Title: Zea mays IPP (inorganic diphosphatase)

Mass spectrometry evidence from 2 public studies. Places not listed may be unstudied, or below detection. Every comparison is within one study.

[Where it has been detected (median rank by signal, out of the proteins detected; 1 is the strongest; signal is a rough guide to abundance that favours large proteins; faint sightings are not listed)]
  leaf: no. 520 of 1500 (1 study)

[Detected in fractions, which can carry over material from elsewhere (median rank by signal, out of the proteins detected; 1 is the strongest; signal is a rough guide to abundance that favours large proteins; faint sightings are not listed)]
  leaf, depleted of abundant proteins: no. 420 of 2100 (1 study)

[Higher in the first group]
  leaves of popcorn maize seedlings of the osmotic-tolerant inbred line 1824-2; PEG osmotic stress vs control in tolerant line: 1.8x (n=3)
  leaves of popcorn maize seedlings of the osmotic-sensitive inbred line 1877-3; PEG osmotic stress vs control in sensitive line: 2.2x (n=3)
  roots of popcorn maize seedlings of the osmotic-sensitive inbred line 1877-3; PEG osmotic stress vs control in sensitive line: 6.5x (n=3)